**Os01g0511100 Os01g0511100 protein, Oryza sativa**

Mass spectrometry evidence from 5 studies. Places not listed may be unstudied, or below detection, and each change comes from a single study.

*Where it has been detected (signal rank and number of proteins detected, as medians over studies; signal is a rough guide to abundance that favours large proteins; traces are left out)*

seedling: no. 1200 of 4200 (1 study)
seed: no. 2000 of 6000 (1 study)
shoot (Oryza sativa with Rhizoctonia solani): no. 2300 of 4300 (1 study)
shoot: no. 2400 of 4300 (1 study)
leaf: no. 3800 of 7500 (1 study)

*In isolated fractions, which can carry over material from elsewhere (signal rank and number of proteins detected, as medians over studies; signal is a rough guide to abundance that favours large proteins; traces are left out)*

mature grain, starch granules: no. 300 of 1200 (1 study)

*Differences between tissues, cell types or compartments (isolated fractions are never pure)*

seed vs leaf [Oryza sativa]: 19-fold higher (n=3)